# Proteins from interferon-treated HBV-replicating human HepG2H1.3 cells captured by a double-stranded DNA oligomer (033) versus beads alone

A biotinylated 24-nucleotide DNA strand was annealed to its complementary strand, and the duplex was immobilised on StrepTactin beads. It was then incubated with lysate of HepG2H1.3 cells, which are human hepatoblastoma cells that replicate hepatitis B virus from an integrated genome and had been DMSO-differentiated and interferon-treated. Bound proteins were compared with those captured by empty beads.

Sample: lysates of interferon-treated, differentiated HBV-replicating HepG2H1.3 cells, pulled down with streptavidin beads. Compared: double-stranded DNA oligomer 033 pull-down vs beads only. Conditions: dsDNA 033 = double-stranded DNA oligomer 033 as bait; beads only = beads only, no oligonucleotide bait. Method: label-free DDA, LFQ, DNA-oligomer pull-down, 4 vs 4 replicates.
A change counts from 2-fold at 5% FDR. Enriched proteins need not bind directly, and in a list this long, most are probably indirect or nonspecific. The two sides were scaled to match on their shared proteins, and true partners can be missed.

Of 674 proteins tested, 123 were enriched.

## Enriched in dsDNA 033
PARP1, Poly [ADP-ribose] polymerase 1	2000-fold, 4/4 agree, q=5e-08
POLG, DNA polymerase subunit gamma-1	1600-fold, 4/4 agree, q=1e-06
POLG2, DNA polymerase subunit gamma-2	700-fold, 4/4 agree, q=0.0002
XRCC5, X-ray repair cross-complementing protein 5	680-fold, 4/4 agree, q=1e-10
XRCC6, X-ray repair cross-complementing protein 6	610-fold, 4/4 agree, q=4e-10
SUB1, Activated RNA polymerase II transcriptional coactivator p15	260-fold, 4/4 agree, q=2e-05
POLR2E, DNA-directed RNA polymerases I, II, and III subunit RPABC1	220-fold, 4/4 agree, q=2e-07
POLR2H, DNA-directed RNA polymerases I, II, and III subunit RPABC3	210-fold, 4/4 agree, q=4e-05
LIG3, DNA ligase 3	210-fold, 4/4 agree, q=2e-05
SSBP1, Single-stranded DNA-binding protein, mitochondrial	200-fold, 4/4 agree, q=5e-08
TFAM, Transcription factor A, mitochondrial	170-fold, 4/4 agree, q=4e-06
HMGB1/HMGB1P1, High mobility group protein B1	150-fold, 4/4 agree, q=7e-05
POLR3B, DNA-directed RNA polymerase III subunit RPC2	140-fold, 4/4 agree, q=2e-05
MGME1, Mitochondrial genome maintenance exonuclease 1	140-fold, 4/4 agree, q=4e-06
POLR3A, DNA-directed RNA polymerase III subunit RPC1	130-fold, 4/4 agree, q=3e-05
SRP9, Signal recognition particle 9 kDa protein	110-fold, 4/4 agree, q=2e-05
RPA1, Replication protein A 70 kDa DNA-binding subunit	73-fold, 4/4 agree, q=0.003
RPA3, Replication protein A 14 kDa subunit	59-fold, 4/4 agree, q=0.0004
DDB1, DNA damage-binding protein 1	57-fold, 4/4 agree, q=2e-05
SRP14, Signal recognition particle 14 kDa protein	56-fold, 4/4 agree, q=1e-06
POLR3E, DNA-directed RNA polymerase III subunit RPC5	54-fold, 4/4 agree, q=0.001
POLR3D, DNA-directed RNA polymerase III subunit RPC4	54-fold, 4/4 agree, q=7e-05
SMARCAL1, SWI/SNF-related matrix-associated actin-dependent regulator of chromatin subfamily A-like protein 1	51-fold, 4/4 agree, q=3e-05
RFC1, Replication factor C subunit 1	47-fold, 4/4 agree, q=0.0002
RBM14, RNA-binding protein 14	42-fold, 4/4 agree, q=2e-08
POLR3C, DNA-directed RNA polymerase III subunit RPC3	32-fold, 4/4 agree, q=2e-05
RFC4, Replication factor C subunit 4	31-fold, 4/4 agree, q=0.0002
RFC2, Replication factor C subunit 2	26-fold, 4/4 agree, q=0.0001
NCL, Nucleolin	20-fold, 4/4 agree, q=0.0002
RAD23B, UV excision repair protein RAD23 homolog B	19-fold, 4/4 agree, q=4e-05
WRN, Bifunctional 3'-5' exonuclease/ATP-dependent helicase WRN	19-fold, 4/4 agree, q=0.002
ENPP1, Ectonucleotide pyrophosphatase/phosphodiesterase family member 1	18-fold, 4/4 agree, q=3e-05
ABCF1, ATP-binding cassette sub-family F member 1	18-fold, 4/4 agree, q=0.008
RTCB, RNA-splicing ligase RtcB homolog	18-fold, 4/4 agree, q=2e-05
TOP1, DNA topoisomerase 1	17-fold, 4/4 agree, q=5e-05
HNRNPD, Heterogeneous nuclear ribonucleoprotein D0	16-fold, 4/4 agree, q=3e-05
PMPCB, Mitochondrial-processing peptidase subunit beta	15-fold, 4/4 agree, q=3e-05
IMPDH2, Inosine-5'-monophosphate dehydrogenase 2	15-fold, 4/4 agree, q=8e-08
NUP155, Nuclear pore complex protein Nup155	11-fold, 4/4 agree, q=0.03
HMCES, Abasic site processing protein HMCES	9.9-fold, 4/4 agree, q=2e-05
HLTF, Helicase-like transcription factor	8.8-fold, 4/4 agree, q=0.01
DDB2, DNA damage-binding protein 2	8.4-fold, 4/4 agree, q=4e-05
CIRBP, Cold-inducible RNA-binding protein	8.2-fold, 4/4 agree, q=0.007
SRSF3, Serine/arginine-rich splicing factor 3	7.7-fold, 4/4 agree, q=0.0001
NONO, Non-POU domain-containing octamer-binding protein	6.6-fold, 4/4 agree, q=2e-05
SRSF2, Serine/arginine-rich splicing factor 2	5.8-fold, 4/4 agree, q=0.001
BCLAF1, Bcl-2-associated transcription factor 1	5.2-fold, 4/4 agree, q=0.0004
PTBP1, Polypyrimidine tract-binding protein 1	5.2-fold, 4/4 agree, q=0.0004
PRKDC, DNA-dependent protein kinase catalytic subunit	5.1-fold, 4/4 agree, q=4e-06
MSH2, DNA mismatch repair protein Msh2	5.1-fold, 4/4 agree, q=0.0007
PCBP2/PCBP3, Poly(rC)-binding protein 2	5.1-fold, 4/4 agree, q=0.02
HNRNPLL, Heterogeneous nuclear ribonucleoprotein L-like	5.1-fold, 4/4 agree, q=0.001
RBM42, RNA-binding protein 42	5-fold, 4/4 agree, q=0.007
SFPQ, Splicing factor, proline- and glutamine-rich	4.7-fold, 4/4 agree, q=0.0007
ERCC2, General transcription and DNA repair factor IIH helicase subunit XPD	4.5-fold, 2/2 agree, q=0.04
RPL30, Large ribosomal subunit protein eL30	4.3-fold, 4/4 agree, q=0.006
METTL17, Ribosome assembly protein METTL17, mitochondrial	4.2-fold, 4/4 agree, q=0.009
UPF1, Regulator of nonsense transcripts 1	3.8-fold, 4/4 agree, q=0.0005
YBX1, Y-box-binding protein 1	3.4-fold, 4/4 agree, q=2e-05
ISG20, Interferon-stimulated gene 20 kDa protein	3.4-fold, 4/4 agree, q=0.008
KATNA1/KATNAL1, Katanin p60 ATPase-containing subunit A1	3.3-fold, 2/2 agree, q=0.04
TARDBP, TAR DNA-binding protein 43	3.3-fold, 4/4 agree, q=0.001
MAZ, Myc-associated zinc finger protein	3.1-fold, 4/4 agree, q=0.006
THRAP3, Thyroid hormone receptor-associated protein 3	2.9-fold, 4/4 agree, q=0.02
RPL5, Large ribosomal subunit protein uL18	2.9-fold, 4/4 agree, q=0.001
HAGH, Hydroxyacylglutathione hydrolase, mitochondrial	2.9-fold, 4/4 agree, q=0.01
CLPB, Mitochondrial disaggregase	2.8-fold, 4/4 agree, q=0.02
CSTF2T, Cleavage stimulation factor subunit 2 tau variant	2.7-fold, 4/4 agree, q=0.006
CHTOP, Chromatin target of PRMT1 protein	2.5-fold, 3/3 agree, q=0.02
HNRNPU, Heterogeneous nuclear ribonucleoprotein U	2.4-fold, 4/4 agree, q=0.0004
HSPA1A/HSPA1B, Heat shock 70 kDa protein 1A	2.3-fold, 4/4 agree, q=0.0002
MAP4K4/MINK1/TNIK, Mitogen-activated protein kinase kinase kinase kinase 4	2.3-fold, 4/4 agree, q=0.03
DDX3X, ATP-dependent RNA helicase DDX3X	2.3-fold, 4/4 agree, q=0.009
SNRNP200, U5 small nuclear ribonucleoprotein 200 kDa helicase	2.3-fold, 4/4 agree, q=0.009
SUCLG1, Succinate--CoA ligase [ADP/GDP-forming] subunit alpha, mitochondrial	2.2-fold, 4/4 agree, q=0.02
SNRPF, Small nuclear ribonucleoprotein F	2.2-fold, 4/4 agree, q=0.02
UBA52/RPS27A/UBB/…, Ubiquitin-ribosomal protein eL40 fusion protein	2.1-fold, 4/4 agree, q=0.001
RPL14, Large ribosomal subunit protein eL14	2.1-fold, 4/4 agree, q=0.007
RPL11, Large ribosomal subunit protein uL5	2.1-fold, 4/4 agree, q=0.007
XRN2, 5'-3' exoribonuclease 2	2.1-fold, 4/4 agree, q=0.04

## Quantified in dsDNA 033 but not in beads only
XRCC1, DNA repair protein XRCC1	4/4 replicates
RECQL, ATP-dependent DNA helicase Q1	4/4 replicates
POLR1C, DNA-directed RNA polymerases I and III subunit RPAC1	4/4 replicates
PNKP, Bifunctional polynucleotide phosphatase/kinase	4/4 replicates
APTX, Aprataxin	4/4 replicates
BLM, RecQ-like DNA helicase BLM	4/4 replicates
THYN1, Thymocyte nuclear protein 1	4/4 replicates
RBMS1, RNA-binding motif, single-stranded-interacting protein 1	4/4 replicates
RFC5, Replication factor C subunit 5	4/4 replicates
CRCP, DNA-directed RNA polymerase III subunit RPC9	4/4 replicates
APLF, Aprataxin and PNK-like factor	4/4 replicates
POLM, DNA-directed DNA/RNA polymerase mu	4/4 replicates
POLR3GL, DNA-directed RNA polymerase III subunit RPC7-like	4/4 replicates
DDX1, ATP-dependent RNA helicase DDX1	4/4 replicates
KDM2B, Lysine-specific demethylase 2B	4/4 replicates
POLR3K, DNA-directed RNA polymerase III subunit RPC10	4/4 replicates
KMT2B, Histone-lysine N-methyltransferase 2B	4/4 replicates
MSH3, DNA mismatch repair protein Msh3	4/4 replicates
PARP2, Poly [ADP-ribose] polymerase 2	4/4 replicates
CETN2, Centrin-2	4/4 replicates
RBPJ, Recombining binding protein suppressor of hairless	4/4 replicates
KMT2A, Histone-lysine N-methyltransferase 2A	4/4 replicates
ASH2L, Set1/Ash2 histone methyltransferase complex subunit ASH2	4/4 replicates
WDR5, WD repeat-containing protein 5	4/4 replicates
HMGB3, High mobility group protein B3	4/4 replicates
MAX, Protein max	4/4 replicates
TEAD1/TEAD4/TEAD3/…, Transcriptional enhancer factor TEF-1	4/4 replicates
EPB41, Protein 4.1	4/4 replicates
CBFB, Core-binding factor subunit beta	4/4 replicates
NEIL1, Endonuclease 8-like 1	4/4 replicates
EXOSC3, Exosome complex component RRP40	4/4 replicates
CXXC1, CXXC-type zinc finger protein 1	4/4 replicates
RTRAF, RNA transcription, translation and transport factor protein	4/4 replicates
SAMD1, Sterile alpha motif domain-containing protein 1	4/4 replicates
CDKN2AIPNL, CDKN2AIP N-terminal-like protein	4/4 replicates
YBX3, Y-box-binding protein 3	4/4 replicates
TRMT1L, tRNA (guanine(27)-N(2))-dimethyltransferase	4/4 replicates
TFCP2, Alpha-globin transcription factor CP2	4/4 replicates
APOBEC3C, DNA dC->dU-editing enzyme APOBEC-3C	4/4 replicates
CELF1, CUGBP Elav-like family member 1	4/4 replicates
KAT6A, Histone acetyltransferase KAT6A	4/4 replicates
NEIL2, Endonuclease 8-like 2	4/4 replicates
KHSRP, Far upstream element-binding protein 2	4/4 replicates

Because a short linear duplex has free DNA ends, end-binding and repair factors lead the list: PARP1, the Ku heterodimer XRCC5/XRCC6, DNA ligase 3 with XRCC1, PNKP, aprataxin and APLF. Several RNA polymerase III subunits are also enriched, consistent with that polymerase's ability to bind double-stranded DNA. Mitochondrial DNA polymerase gamma (POLG and POLG2), TFAM and MGME1 are enriched as well.